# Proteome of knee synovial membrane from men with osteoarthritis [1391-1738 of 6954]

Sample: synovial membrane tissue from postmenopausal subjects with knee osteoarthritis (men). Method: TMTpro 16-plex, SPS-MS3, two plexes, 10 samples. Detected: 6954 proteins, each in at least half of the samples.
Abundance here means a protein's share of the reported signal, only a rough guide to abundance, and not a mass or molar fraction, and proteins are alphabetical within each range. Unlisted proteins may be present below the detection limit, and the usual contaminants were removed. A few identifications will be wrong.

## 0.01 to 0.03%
gene	accession
ABCB7	O75027
ABHD10	Q9NUJ1
ABHD14B	Q96IU4
ABR	Q12979
ACACB	O00763
ACBD3	Q9H3P7
ACOT9	Q9Y305
ACSL4	O60488
ACTR1A	P61163
ACY1	Q03154
AHCYL1	O43865
AIMP2	Q13155
AKT1	P31749
ALDH16A1	Q8IZ83
ALDH4A1	P30038
AMPD2	Q01433
ANKH	Q9HCJ1
ANKRD44	Q8N8A2
ANO6	Q4KMQ2
ANP32A	P39687
AP2S1	P53680
ARHGAP18	Q8N392
ARHGEF2	Q92974
ARL3	P36405
ARMC1	Q9NVT9
ARMCX1	Q9P291
ARPC1B	O15143
ASCC3	Q8N3C0
ATM	Q13315
ATP2B1	P20020
ATP6V0A1	Q93050
ATP6V1B2	P21281
BAG2	O95816
BPGM	P07738
BTD	P43251
C4BPB	P20851
C8G	P07360
CASK	O14936
CCDC50	Q8IVM0
CD14	P08571
CD248	Q9HCU0
CD2AP	Q9Y5K6
CD36	P16671
CD5L	O43866
CD74	P04233
CDC42BPA	Q5VT25
CDC5L	Q99459
CFP	P27918
CHMP1B	Q7LBR1
CKB	P12277
CNN2	Q99439
COG7	P83436
COPS3	Q9UNS2
COPS6	Q7L5N1
COPS7A	Q9UBW8
CPN2	P22792
CPNE1	Q99829
CSRP2	Q16527
CTBP1	Q13363
CUL4B	Q13620
CYGB	Q8WWM9
DAB2	P98082
DBI	P07108
DBT	P11182
DCXR	Q7Z4W1
DDAH1	O94760
DDX23	Q9BUQ8
DDX6	P26196
DENND4C	Q5VZ89
DHX29	Q7Z478
DHX30	Q7L2E3
DIP2B	Q9P265
DIS3	Q9Y2L1
DLG1	Q12959
DNAJB1	P25685
DNAJB11	Q9UBS4
DNM1L	O00429
DNM2	P50570
DPM1	O60762
DRG2	P55039
DTX3L	Q8TDB6
DUSP3	P51452
DYNC2H1	Q8NCM8
ECHDC1	Q9NTX5
EFR3A	Q14156
EHBP1L1	Q8N3D4
EIF2A	Q9BY44
EIF2S2	P20042
EIF5B	O60841
ELP1	O95163
EMD	P50402
EPB41L1	Q9H4G0
EPB42	P16452
ERGIC1	Q969X5
ERLIN1	O75477
ERMP1	Q7Z2K6
ERO1A	Q96HE7
EXOC6B	Q9Y2D4
EXOSC10	Q01780
FAM107B	Q9H098
FARP1	Q9Y4F1
FCHO2	Q0JRZ9
FECH	P22830
FHL2	Q14192
FKBP10	Q96AY3
FKBP3	Q00688
FNBP1	Q96RU3
FNDC1	Q4ZHG4
FSTL1	Q12841
FUBP3	Q96I24
FUCA2	Q9BTY2
FUNDC2	Q9BWH2
GAK	O14976
GCDH	Q92947
GEMIN5	Q8TEQ6
GFM1	Q96RP9
GGCT	O75223
GIMAP8	Q8ND71
GIT1	Q9Y2X7
GIT2	Q14161
GLS	O94925
GLUL	P15104
GOLGA2	Q08379
GOLM1	Q8NBJ4
GOLM2	Q6P4E1
GPD1L	Q8N335
GPS1	Q13098
GRIPAP1	Q4V328
GSTM2	P28161
GUK1	Q16774
H2AX	P16104
H3-3A	P84243
HBG2	P69892
HEATR1	Q9H583
HK2	P52789
HM13	Q8TCT9
HMGCL	P35914
HNRNPF	P52597
HTATSF1	O43719
IFIT1	P09914
IFIT3	O14879
IFIT5	Q13325
IK	Q13123
IKBKG	Q9Y6K9
ILVBL	A1L0T0
IMPA1	P29218
IPO9	Q96P70
ISYNA1	Q9NPH2
ITGAM	P11215
ITIH3	Q06033
ITPR1	Q14643
ITSN2	Q9NZM3
IVD	P26440
KIAA1217	Q5T5P2
LACTB	P83111
LAMA2	P24043
LETM1	O95202
LGALS3BP	Q08380
LGMN	Q99538
LIPE	Q05469
LMF2	Q9BU23
LPCAT2	Q7L5N7
LTBP4	Q8N2S1
LXN	Q9BS40
LY75	O60449
LZTFL1	Q9NQ48
MANF	P55145
MAPRE1	Q15691
MAT2B	Q9NZL9
MCCC2	Q9HCC0
ME3	Q16798
MFAP5	Q13361
MGST1	P10620
MICAL1	Q8TDZ2
MMAA	Q8IVH4
MMUT	P22033
MRPL11	Q9Y3B7
MSR1	P21757
MTARC2	Q969Z3
MTHFD1L	Q6UB35
MTOR	P42345
MTR	Q99707
MXRA5	Q9NR99
MYH14	Q7Z406
NAA15	Q9BXJ9
NANS	Q9NR45
NAPRT	Q6XQN6
NCBP1	Q09161
NDUFA12	Q9UI09
NDUFB11	Q9NX14
NDUFB7	P17568
NECAP2	Q9NVZ3
NFIX	Q14938
NFKB1	P19838
NIT2	Q9NQR4
NME1	P15531
NPC2	P61916
NPTN	Q9Y639
NQO1	P15559
NQO2	P16083
NUDT21	O43809
OS9	Q13438
OXSR1	O95747
PANK4	Q9NVE7
PCBP1	Q15365
PDCD11	Q14690
PDGFRA	P16234
PDHX	O00330
PDLIM3	Q53GG5
PDLIM4	P50479
PDP1	Q9P0J1
PDS5A	Q29RF7
PECAM1	P16284
PFDN6	O15212
PGRMC2	O15173
PHGDH	O43175
PIK3C3	Q8NEB9
PLA2G4A	P47712
PLEKHA2	Q9HB19
PMPCB	O75439
PNN	Q9H307
POLR2A	P24928
PPA2	Q9H2U2
PPFIBP1	Q86W92
PPID	Q08752
PPM1A	P35813
PPP1R21	Q6ZMI0
PPP1R9B	Q96SB3
PPP3CA	Q08209
PPT1	P50897
PRDX4	Q13162
PRKAG1	P54619
PRKCA	P17252
PSMB4	P28070
PSMB8	P28062
PSMD14	O00487
PSMD8	P48556
PTBP1	P26599
PTGES2	Q9H7Z7
PTGIS	Q16647
PTK2	Q05397
PTPRS	Q13332
PXDN	Q92626
PXN	P49023
PYGM	P11217
QDPR	P09417
RAB18	Q9NP72
RAB1B	Q9H0U4
RAB23	Q9ULC3
RAB3GAP1	Q15042
RABGGTA	Q92696
RAD23A	P54725
RALA	P11233
RAP1A	P62834
RAP1GDS1	P52306
RAPH1	Q70E73
RBM17	Q96I25
RFTN1	Q14699
RHEB	Q15382
RMDN1	Q96DB5
RMDN2	Q96LZ7
RNASEH2A	O75792
RNASEL	Q05823
RPL15	P61313
RPL8	P62917
RPLP2	P05387
RPS6KA3	P51812
RRAGC	Q9HB90
S100A8	P05109
SAA4	P35542
SAMD9L	Q8IVG5
SAMM50	Q9Y512
SART3	Q15020
SCARA3	Q6AZY7
SCRN1	Q12765
SDHB	P21912
SEC13	P55735
SEH1L	Q96EE3
SEPTIN11	Q9NVA2
SFXN3	Q9BWM7
SGCB	Q16585
SHMT2	P34897
SIGLEC1	Q9BZZ2
SLC2A1	P11166
SLC3A2	P08195
SMARCA5	O60264
SMS	P52788
SMU1	Q2TAY7
SNRPB	P14678
SNRPD2	P62316
SNX29	Q8TEQ0
SP100	P23497
SPARC	P09486
SPCS2	Q15005
SPTLC1	O15269
SRP68	Q9UHB9
SRPRB	Q9Y5M8
SRRT	Q9BXP5
SSR1	P43307
SSRP1	Q08945
STK4	Q13043
STMN1	P16949
STT3B	Q8TCJ2
STX12	Q86Y82
SUGT1	Q9Y2Z0
SYK	P43405
SYMPK	Q92797
TACC1	O75410
TAOK3	Q9H2K8
TBCA	O75347
TCERG1	O14776
TFAM	Q00059
THBS3	P49746
THUMPD1	Q9NXG2
THY1	P04216
TIPRL	O75663
TMED2	Q15363
TMED4	Q7Z7H5
TMED7	Q9Y3B3
TMF1	P82094
TMX3	Q96JJ7
TNS3	Q68CZ2
TRAPPC8	Q9Y2L5
TRIM21	P19474
TXNDC17	Q9BRA2
U2AF2	P26368
UBA3	Q8TBC4
UBE2L3	P68036
UBE2N	P61088
UBE4A	Q14139
UBR1	Q8IWV7
UCHL1	P09936
UCHL5	Q9Y5K5
USP24	Q9UPU5
USP39	Q53GS9
VAMP3	Q15836
VAPA	Q9P0L0
VCPIP1	Q96JH7
VPS4B	O75351
VTA1	Q9NP79
VTI1B	Q9UEU0
VWA1	Q6PCB0
WASF2	Q9Y6W5
WDFY1	Q8IWB7
WDR44	Q5JSH3
WDR81	Q562E7
WNK1	Q9H4A3
XRN2	Q9H0D6